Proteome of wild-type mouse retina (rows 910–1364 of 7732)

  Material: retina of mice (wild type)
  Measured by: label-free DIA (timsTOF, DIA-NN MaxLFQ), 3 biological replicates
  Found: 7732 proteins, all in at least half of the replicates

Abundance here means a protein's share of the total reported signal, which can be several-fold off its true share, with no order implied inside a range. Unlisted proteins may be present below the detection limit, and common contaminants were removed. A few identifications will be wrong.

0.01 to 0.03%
  Aak1
  Abcf1
  Abhd14b
  Acaa2
  Acad9
  Acadvl
  Aco1
  Acp1
  Acsl1
  Acsl6
  Acta1
  Actr1a
  Actr2
  Actr3
  Acyp2
  Add3
  Adh5
  Adk
  Adrm1
  Ago2
  Aimp1
  Aipl1
  Ak3
  Ak4
  Akr1a1
  Alad
  Aldh3a2
  Aldh9a1
  Amer2
  Anxa1
  Ap2b1
  Ap2s1
  Apeh
  Apoe
  Apoo
  Arcn1
  Arf4
  Arhgef2
  Arl1
  Arl8b
  Arpc2
  Arpc5
  As3mt
  Asl
  Atg7
  Atox1
  Atp2a2
  Atp5pf
  Atp6ap2
  Atp6v1f
  Bcap31
  Bcl2l13
  Bclaf1
  Bri3bp
  Bub3
  Bzw2
  C1qbp
  Cacna2d2
  Calu
  Camk1
  Capza1
  Ccar2
  Cd200
  Cdc5l
  Cdh2
  Cdipt
  Cds2
  Cebpzos
  Cenpv
  Cggbp1
  Chchd2
  Chchd6
  Chmp6
  Ckap5
  Clic1
  Clip2
  Clu
  Cnpy3
  Col1a1
  Col1a2
  Col2a1
  Copb2
  Cops3
  Cops4
  Cops6
  Cops8
  Coro1c
  Cotl1
  Cpsf6
  Cpsf7
  Cpt1a
  Creb1
  Crip2
  Crx
  Crygs
  Cryz
  Cse1l
  Csnk2a1
  Csnk2b
  Csrp1
  Ctcf
  Ctnna1
  Ctnnb1
  Ctsb
  Cul3
  Cwc15
  Cyrib
  Dars1
  Dbn1
  Dctn1
  Ddost
  Ddx1
  Ddx3y
  Decr1
  Dgke
  Dhrs7b
  Dhx8
  Dlg2
  Dlg4
  Dnaja2
  Dnajb11
  Dnajc17
  Dnajc6
  Dnm3
  Dnttip2
  Dpysl5
  Drap1
  Dusp3
  Echs1
  Edf1
  Eif2s1
  Eif2s3x
  Eif3b
  Eif3h
  Eif4a2
  Eif4b
  Elfn2
  Entpd3
  Ergic3
  Erlin2
  Erp44
  Fabp3
  Fabp5
  Faim
  Fam162a
  Fbxo2
  Fgf1
  Fip1l1
  Fkbp8
  Fundc2
  Fxr1
  G3bp1
  G6pdx
  Gad1
  Gak
  Gar1
  Gars1
  Gdpd1
  Glmn
  Glod4
  Glrx3
  Gnas
  Gnat2
  Gnaz
  Gnb2
  Gnl2
  Gns
  Gorasp2
  Gps1
  Gria2
  Grin1
  Grpel1
  Gtf2f1
  Gtf2i
  Guca1b
  H2ax
  Hacd3
  Hadhb
  Hcfc1
  Hdac2
  Hdgfl2
  Hgs
  Hmox2
  Hnrnph2
  Hnrnpll
  Hsd17b10
  Hsdl1
  Htatsf1
  Ide
  Idh2
  Igsf8
  Impdh2
  Ipo7
  Itpa
  Kcnb1
  Kctd6
  Klc1
  Klc2
  Kpna2
  Ktn1
  Kyat1
  Lama4
  Lamp1
  Lgalsl
  Lmna
  Lonp1
  Lrpap1
  Lsm2
  Lsm3
  Lypla1
  Lzic
  Lztfl1
  Manf
  Map1a
  Map2k2
  Map7
  Mapk3
  Marchf5
  Mb
  Mbd2
  Mpi
  Mtco2
  Mtnd4
  Mtus2
  Mvp
  Mydgf
  Myg1
  Myl11
  Mylk
  Myo6
  Nae1
  Nap1l4
  Naxd
  Ncam2
  Nceh1
  Ndufa10
  Ndufa5
  Ndufa9
  Ndufb6
  Ndufb9
  Nebl
  Necap1
  Nectin1
  Nfu1
  Nfyc
  Nipsnap1
  Nipsnap3b
  Nit2
  Nmt1
  Nop56
  Nrcam
  Nrxn3
  Nt5e
  Nucb1
  Nucks1
  Obp1a
  Ogdh
  Opn1mw
  Osmr
  Pabpn1
  Pacs1
  Paics
  Paip1
  Pak2
  Pcbd1
  Pcbp4
  Pcmt1
  Pcmtd2
  Pcna
  Pdap1
  Pdcl
  Pde6c
  Pde6d
  Pex5l
  Pfas
  Pfdn2
  Pgam2
  Pgls
  Pgm2l1
  Pgp
  Pgrmc2
  Phax
  Phyhipl
  Pip4k2c
  Pitpna
  Pitpnm1
  Pls3
  Pnn
  Pold2
  Ppa2
  Ppih
  Ppm1a
  Ppm1e
  Ppp1ca
  Ppp3ca
  Ppp3cc
  Prkacb
  Prkar1a
  Prkar2b
  Prkca
  Prmt1
  Prmt5
  Prnp
  Prom1
  Prpf40a
  Psat1
  Psma2
  Psmc1
  Psmc3
  Psmd12
  Psmd13
  Psmd2
  Psmd3
  Psmd4
  Psmd6
  Psmd7
  Psmd9
  Psme1
  Pspc1
  Psph
  Rab10
  Rab12
  Rab28
  Rab5a
  Rab5b
  Rabif
  Ranbp3
  Rap1b
  Rbm14
  Rbm17
  Rcn2
  Rer1
  Rere
  Rgs9
  Rimoc1
  Rnmt
  Rph3a
  Rpl14
  Rpl15
  Rpl23
  Rpl28
  Rpl32
  Rpl34
  Rpl35
  Rpl35a
  Rpn1
  Rpn2
  Rprd1b
  Rps11
  Rps17
  Rps23
  Rps7
  RTRAF
  Ruvbl2
  Sae1
  Safb
  Samm50
  Sap18
  Sec31a
  Sec62
  Sephs1
  Septin5
  Septin6
  Serpina3k
  Sf1
  Sfxn1
  Sgip1
  Sgtb
  Sh3bgrl
  Sh3bgrl3
  Sh3glb2
  Shmt2
  Slc24a1
  Slc2a3
  Slc38a3
  Slit2
  Smarcc2
  Smc1a
  Smu1
  Sncg
  Snrpa1
  Snrpb
  Snrpb2
  Snw1
  Snx1
  Spag7
  Sri
  Srrm1
  Srrm2
  Srsf10
  Stam
  Strip1
  Stx12
  Stx7
  Stxbp6
  Sucla2
  Suclg1
  Synj1
  Tagln2
  Tars1
  Tcerg1
  Tecr
  Thop1
  Timm44
  Tlcd3b
  Tln2
  Tmed2
  Tmed4
  Tmod2
  Tnpo1
  Tom1l2
  Top1
  Top2b
  Tppp3
  Tpr
  Tra2a
  Trnt1
  Tspan7
  Tsr2
  Ttc3
  Ttyh1
  Txnl1
  Txnrd1
  U2af1
  Uba2
  Ube2l3
  Ube2m
  Ubtf
  Ubxn1
  Ubxn7
  Uchl3
  Ufc1
  Uqcc2
  Uqcrh
  Uqcrq
  Vbp1
  Vcl
  Vma21
  Vps25
  Vps26b
  Vps28
  Vps29
  Vps35
  Vta1
  Vwa8
  Wars1
  Wbp2
  Xpo1
  Yars1
  Zc3h11a
  Znf106
  Znf385a
  Znf48
  Znf512
  Znf787